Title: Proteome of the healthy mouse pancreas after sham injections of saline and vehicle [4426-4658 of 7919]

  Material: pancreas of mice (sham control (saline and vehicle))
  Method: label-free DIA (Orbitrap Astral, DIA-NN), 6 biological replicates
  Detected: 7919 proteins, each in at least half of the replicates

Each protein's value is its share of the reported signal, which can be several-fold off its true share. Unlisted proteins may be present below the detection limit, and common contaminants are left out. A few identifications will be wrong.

symbol	description	share (ppm)	seen_in
Ankmy2	Ankyrin repeat and MYND domain-containing protein 2	4.5	6/6
Mcm3	DNA replication licensing factor MCM3	4.5	6/6
Mif4gd	MIF4G domain-containing protein	4.5	6/6
Cyp2d22	Cytochrome P450	4.5	6/6
Dnmt1	DNA (cytosine-5)-methyltransferase 1	4.4	6/6
Dnaja4	DnaJ homolog subfamily A member 4	4.4	6/6
Osbpl11	Oxysterol-binding protein-related protein 11	4.4	6/6
Mrpl23	Large ribosomal subunit protein uL23m	4.4	6/6
Pi4kb	Phosphatidylinositol 4-kinase beta	4.4	6/6
Lrrc8d	Volume-regulated anion channel subunit LRRC8D	4.4	6/6
Rbm27	RNA-binding protein 27	4.4	6/6
Wdr26	WD repeat-containing protein 26	4.4	6/6
App	Amyloid-beta precursor protein	4.4	6/6
Zdhhc20	Palmitoyltransferase ZDHHC20	4.4	6/6
Ap4e1	AP-4 complex subunit epsilon-1	4.4	6/6
Pom121	Nuclear envelope pore membrane protein POM 121	4.4	6/6
Wdr3	WD repeat-containing protein 3	4.4	6/6
Bcap29	B-cell receptor-associated protein 29	4.4	6/6
Gpkow	G-patch domain and KOW motifs-containing protein	4.4	6/6
Sptlc1	Serine palmitoyltransferase 1	4.4	6/6
Fxn	Frataxin, mitochondrial	4.4	6/6
Yes1	Tyrosine-protein kinase Yes	4.4	6/6
Blzf1	Golgin-45	4.4	6/6
Eef2kmt	Protein-lysine N-methyltransferase EEF2KMT	4.4	6/6
Rrp7a	Ribosomal RNA-processing protein 7 homolog A	4.4	6/6
Mad1l1	Mitotic spindle assembly checkpoint protein MAD1	4.4	6/6
Riox2	Ribosomal oxygenase 2	4.4	6/6
Nfasc	Neurofascin	4.4	6/6
Mbd2	Methyl-CpG-binding domain protein 2	4.4	6/6
Afg3l1	Mitochondrial inner membrane m-AAA protease component AFG3L1	4.4	6/6
Ifi47	GTP-binding protein	4.4	6/6
Irf2bp1	Interferon regulatory factor 2-binding protein 1	4.4	6/6
Wipf2	WAS/WASL-interacting protein family member 2	4.4	6/6
Pak1ip1	p21-activated protein kinase-interacting protein 1	4.3	6/6
Abhd12	Lysophosphatidylserine lipase ABHD12	4.3	6/6
Pip4k2b	Phosphatidylinositol 5-phosphate 4-kinase type-2 beta	4.3	6/6
Mrpl17	Large ribosomal subunit protein bL17m	4.3	6/6
Nfib	Nuclear factor 1 B-type	4.3	6/6
Cacna2d1	Voltage-dependent calcium channel subunit alpha-2/delta-1	4.3	6/6
Xpnpep3	Xaa-Pro aminopeptidase 3	4.3	6/6
Tmem102	Transmembrane protein 102	4.3	6/6
Armc8	Armadillo repeat-containing protein 8	4.3	6/6
Cfhr4	Complement factor H-related 4	4.3	6/6
Plin4	Perilipin-4	4.3	6/6
Sdf4	45 kDa calcium-binding protein	4.3	6/6
Pld4	5'-3' exonuclease PLD4	4.3	6/6
Timm8a1	Mitochondrial import inner membrane translocase subunit Tim8 A	4.3	6/6
Adnp	Activity-dependent neuroprotector homeobox protein	4.3	6/6
Akap8l	A-kinase anchor protein 8-like	4.3	6/6
Mrps5	Small ribosomal subunit protein uS5m	4.3	6/6
Arl6ip4	ADP-ribosylation factor-like protein 6-interacting protein 4	4.3	6/6
Mrpl39	Large ribosomal subunit protein mL39	4.3	6/6
Alg14	UDP-N-acetylglucosamine transferase subunit ALG14	4.3	6/6
Nisch	Nischarin	4.3	6/6
Ppp4r3a	Serine/threonine-protein phosphatase 4 regulatory subunit 3A	4.3	6/6
Clasp2	CLIP-associating protein 2	4.3	6/6
Nup88	Nuclear pore complex protein Nup88	4.3	6/6
Tmem143	Transmembrane protein 143	4.3	6/6
Mbnl1	Muscleblind-like protein 1	4.3	6/6
Ppig	Peptidyl-prolyl cis-trans isomerase G	4.2	6/6
Thoc2	THO complex subunit 2	4.2	6/6
Exoc6b	Exocyst complex component 6B	4.2	6/6
Fig4	Polyphosphoinositide phosphatase	4.2	6/6
Tdrd3	Tudor domain-containing protein 3	4.2	6/6
Nme7	Nucleoside diphosphate kinase homolog 7	4.2	6/6
Derl2	Derlin-2	4.2	6/6
Pigg	Phosphatidylinositol glycan anchor biosynthesis, class G	4.2	6/6
Sos1	Son of sevenless homolog 1	4.2	6/6
Mapkapk2	MAP kinase-activated protein kinase 2	4.2	6/6
Sorbs3	Vinexin	4.2	6/6
Alg12	Dol-P-Man:Man(7)GlcNAc(2)-PP-Dol alpha-1,6-mannosyltransferase	4.2	6/6
Mbl1	Mannose-binding protein A	4.2	6/6
Mgat4a	Alpha-1,3-mannosyl-glycoprotein 4-beta-N-acetylglucosaminyltransferase A	4.2	6/6
Serinc1	Serine incorporator 1	4.2	6/6
Synm	Synemin	4.2	6/6
Mndal	Myeloid cell nuclear differentiation antigen-like protein	4.2	6/6
Pfdn4	Prefoldin subunit 4	4.2	6/6
Trmt10c	tRNA methyltransferase 10 homolog C	4.2	6/6
Trappc1	Trafficking protein particle complex subunit 1	4.2	6/6
Tmub1	Transmembrane and ubiquitin-like domain-containing protein 1	4.2	6/6
Irag2	Inositol 1,4,5-triphosphate receptor associated 2	4.2	6/6
Ubtd1	Ubiquitin domain-containing protein 1	4.2	6/6
Eed	Polycomb protein EED	4.2	6/6
Hexa	Beta-hexosaminidase subunit alpha	4.2	6/6
Alox15	Polyunsaturated fatty acid lipoxygenase ALOX15	4.2	5/6
Nop9	Nucleolar protein 9	4.2	6/6
Ncor1	Nuclear receptor corepressor 1	4.2	6/6
Polr2l	DNA-directed RNA polymerases I, II, and III subunit RPABC5	4.2	6/6
Commd10	COMM domain-containing protein 10	4.2	6/6
Prmt3	Protein arginine N-methyltransferase 3	4.2	6/6
Cisd3	CDGSH iron-sulfur domain-containing protein 3, mitochondrial	4.2	6/6
Fbxo9	F-box only protein 9	4.1	6/6
Trip12	E3 ubiquitin-protein ligase TRIP12	4.1	6/6
Atf6b	Cyclic AMP-dependent transcription factor ATF-6 beta	4.1	5/6
Mrpl57	Large ribosomal subunit protein mL63	4.1	6/6
Cyp51a1	Lanosterol 14-alpha demethylase	4.1	6/6
Uvrag	UV radiation resistance-associated protein	4.1	6/6
Hikeshi	Protein Hikeshi	4.1	6/6
Fuca1	Tissue alpha-L-fucosidase	4.1	6/6
Zc2hc1a	Zinc finger C2HC domain-containing protein 1A	4.1	6/6
Ntan1	Protein N-terminal asparagine amidohydrolase	4.1	6/6
Cdkal1	Threonylcarbamoyladenosine tRNA methylthiotransferase	4.1	6/6
Cnep1r1	Nuclear envelope phosphatase-regulatory subunit 1	4.1	6/6
Pard6b	Partitioning defective 6 homolog beta	4.1	6/6
Ipo11	Importin-11	4.1	6/6
Ripk1	Receptor-interacting serine/threonine-protein kinase 1	4.1	6/6
Gpatch11	G patch domain-containing protein 11	4.1	6/6
Nelfa	Negative elongation factor A	4.1	6/6
Synpo2	Synaptopodin-2	4.1	6/6
Cutc	Copper homeostasis protein cutC homolog	4.1	6/6
Ythdf1	YTH domain-containing family protein 1	4.1	6/6
Med6	Mediator of RNA polymerase II transcription subunit 6	4.1	6/6
Slmap	Sarcolemmal membrane-associated protein	4.1	6/6
Dlgap4	Disks large-associated protein 4	4.1	6/6
Ogfod2	2-oxoglutarate and iron-dependent oxygenase domain-containing protein 2	4.1	6/6
Nelfcd	Negative elongation factor D	4.1	6/6
Zc3h11a	Zinc finger CCCH domain-containing protein 11A	4.1	6/6
Nol8	Nucleolar protein 8	4.1	6/6
Sbf1	Myotubularin-related protein 5	4.1	6/6
Tmem63a	Mechanosensitive cation channel TMEM63A	4.1	6/6
Lpgat1	Acyl-CoA:lysophosphatidylglycerol acyltransferase 1	4.1	6/6
Timm21	Mitochondrial import inner membrane translocase subunit Tim21	4.1	6/6
Tomm5	Mitochondrial import receptor subunit TOM5 homolog	4.1	6/6
Sap30bp	SAP30-binding protein	4.1	6/6
Sidt2	SID1 transmembrane family member 2	4.1	6/6
Plin1	Perilipin-1	4.1	5/6
Mrps26	Small ribosomal subunit protein mS26	4.1	6/6
Slc30a1	Proton-coupled zinc antiporter SLC30A1	4.1	6/6
Nsd3	Histone-lysine N-methyltransferase NSD3	4.1	6/6
Ptp4a1	Protein tyrosine phosphatase type IVA 1	4.1	6/6
Sgf29	SAGA-associated factor 29	4.1	6/6
Ankrd28	Serine/threonine-protein phosphatase 6 regulatory ankyrin repeat subunit A	4	6/6
Pigo	GPI ethanolamine phosphate transferase 3, catalytic subunit	4	6/6
Saa4	Serum amyloid A-4 protein	4	6/6
Patj	InaD-like protein	4	6/6
Cln5	Bis(monoacylglycero)phosphate synthase CLN5	4	6/6
Stard9	StAR-related lipid transfer protein 9	4	4/6
Mfsd3	Major facilitator superfamily domain-containing protein 3	4	6/6
Usp24	Ubiquitin carboxyl-terminal hydrolase 24	4	6/6
St7	Suppressor of tumorigenicity 7 protein	4	6/6
Trim47	E3 ubiquitin-protein ligase TRIM47	4	6/6
Bud23	18S rRNA (guanine-N(7))-methyltransferase	4	6/6
Nsa2	Ribosome biogenesis protein NSA2 homolog	4	6/6
Nr3c1	Glucocorticoid receptor	4	6/6
Lemd3	Inner nuclear membrane protein Man1	4	6/6
Tom1l2	TOM1-like protein 2	4	6/6
Fyco1	FYVE and coiled-coil domain-containing protein 1	4	6/6
Pde4dip	Myomegalin	4	6/6
Hspb6	Heat shock protein beta-6	4	5/6
Mrps18b	Small ribosomal subunit protein mS40	4	6/6
Polr2a	DNA-directed RNA polymerase II subunit RPB1	4	6/6
Abcg1	ATP-binding cassette sub-family G member 1	4	4/6
Setdb1	Histone-lysine N-methyltransferase SETDB1	4	6/6
Fhod1	FH1/FH2 domain-containing protein 1	4	6/6
Trim21	E3 ubiquitin-protein ligase TRIM21	4	6/6
Srsf9	Serine/arginine-rich splicing factor 9	4	6/6
Dph7	Diphthine methyltransferase	4	6/6
Vps13b	Intermembrane lipid transfer protein VPS13B	4	6/6
Cox15	Heme A synthase COX15	4	6/6
F12	Coagulation factor XII	4	6/6
Hccs	Holocytochrome c-type synthase	4	6/6
Nkiras2	NF-kappa-B inhibitor-interacting Ras-like protein 2	3.9	6/6
Prr15l	Proline-rich protein 15-like protein	3.9	6/6
Ints4	Integrator complex subunit 4	3.9	6/6
Wwp2	NEDD4-like E3 ubiquitin-protein ligase WWP2	3.9	6/6
Tmem147	BOS complex subunit TMEM147	3.9	6/6
Emc9	ER membrane protein complex subunit 9	3.9	6/6
Fmr1	Fragile X messenger ribonucleoprotein 1	3.9	6/6
Stam2	Signal transducing adapter molecule 2	3.9	6/6
Diablo	Diablo IAP-binding mitochondrial protein	3.9	6/6
Prkci	Protein kinase C iota type	3.9	6/6
Tmem87b	Transmembrane protein 87B	3.9	6/6
St14	Suppressor of tumorigenicity 14 protein homolog	3.9	6/6
Usp25	Ubiquitin carboxyl-terminal hydrolase 25	3.9	6/6
Ppp2r2d	Serine/threonine-protein phosphatase 2A 55 kDa regulatory subunit B delta isoform	3.9	6/6
Rad50	DNA repair protein RAD50	3.9	6/6
Bcr	Breakpoint cluster region protein	3.9	6/6
Asb6	Ankyrin repeat and SOCS box protein 6	3.9	6/6
Lrch4	Leucine-rich repeat and calponin homology domain-containing protein 4	3.9	6/6
Avl9	Late secretory pathway protein AVL9 homolog	3.9	6/6
Ddx10	Probable ATP-dependent RNA helicase DDX10	3.9	6/6
Ap1ar	AP1AR	3.9	6/6
Ncald	Neurocalcin-delta	3.9	6/6
Ppwd1	Peptidylprolyl isomerase domain and WD repeat-containing protein 1	3.9	6/6
Abca3	Phospholipid-transporting ATPase ABCA3	3.9	6/6
Cpn2	Carboxypeptidase N subunit 2	3.9	6/6
Qtrt2	Queuine tRNA-ribosyltransferase accessory subunit 2	3.9	6/6
Stx3	Syntaxin-3	3.9	6/6
Cdkn1b	Cyclin-dependent kinase inhibitor 1B	3.9	6/6
Ptprc	Receptor-type tyrosine-protein phosphatase C	3.9	6/6
Nol6	Nucleolar protein 6	3.9	6/6
Trub1	Pseudouridylate synthase TRUB1	3.9	6/6
Eif2ak2	Interferon-induced, double-stranded RNA-activated protein kinase	3.9	6/6
Chka	Choline kinase alpha	3.9	6/6
Pdcl	Phosducin-like protein	3.9	6/6
Itsn2	Intersectin-2	3.9	6/6
Yipf1	Protein YIPF1	3.9	6/6
Heatr5b	HEAT repeat-containing protein 5B	3.8	6/6
Fbxw11	F-box/WD repeat-containing protein 11	3.8	6/6
Yy1	Transcriptional repressor protein YY1	3.8	6/6
Nup85	Nuclear pore complex protein Nup85	3.8	6/6
Mtnd4	NADH-ubiquinone oxidoreductase chain 4	3.8	6/6
Axin1	Axin-1	3.8	5/6
Exosc3	Exosome complex component RRP40	3.8	6/6
Pggt1b	Geranylgeranyl transferase type-1 subunit beta	3.8	6/6
Ciao2b	Cytosolic iron-sulfur assembly component 2B	3.8	6/6
Ca5b	Carbonic anhydrase 5B, mitochondrial	3.8	6/6
Col3a1	Collagen alpha-1(III) chain	3.8	6/6
Zng1	Zinc-regulated GTPase metalloprotein activator 1	3.8	6/6
Zc3h14	Zinc finger CCCH domain-containing protein 14	3.8	6/6
Trappc2b	Trafficking protein particle complex 2B	3.8	6/6
Slc35b3	Adenosine 3'-phospho 5'-phosphosulfate transporter 2	3.8	6/6
Tsfm	Elongation factor Ts, mitochondrial	3.8	6/6
Dcp1a	mRNA-decapping enzyme 1A	3.8	6/6
Lnpep	Leucyl-cystinyl aminopeptidase	3.8	6/6
Afg1l	AFG1-like ATPase	3.8	6/6
Gbp7	Guanylate-binding protein 7	3.8	6/6
Oga	Protein O-GlcNAcase	3.8	6/6
Psen1	Presenilin-1	3.8	6/6
Txnrd3	Thioredoxin reductase 3	3.8	6/6
Pip4p2	Type 2 phosphatidylinositol 4,5-bisphosphate 4-phosphatase	3.8	6/6
Aif1	Allograft inflammatory factor 1	3.8	6/6
Scarb1	Scavenger receptor class B member 1	3.8	6/6
Jmjd6	Bifunctional arginine demethylase and lysyl-hydroxylase JMJD6	3.8	6/6
Sdad1	Protein SDA1 homolog	3.8	6/6
Tma16	Translation machinery-associated protein 16	3.8	6/6
IntS13	Integrator complex subunit 13	3.8	6/6
Tanc1	Protein TANC1	3.8	6/6
Pdp2	[Pyruvate dehydrogenase [acetyl-transferring]]-phosphatase 2, mitochondrial	3.8	6/6
Imp3	U3 small nucleolar ribonucleoprotein protein IMP3	3.8	6/6
Rngtt	mRNA-capping enzyme	3.8	6/6
P2ry14	P2Y purinoceptor 14	3.8	6/6
Timm10	Mitochondrial import inner membrane translocase subunit Tim10	3.8	6/6